== 2-Methylmaleic acid ==

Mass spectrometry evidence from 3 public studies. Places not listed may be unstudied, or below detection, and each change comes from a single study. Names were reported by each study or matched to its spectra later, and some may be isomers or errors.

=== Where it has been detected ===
keratinocytes (Homo sapiens); 1 study
retina (Mus musculus); 1 study
retinal pigment epithelium (Mus musculus); 1 study
amniotic fluid (Rattus norvegicus); 1 study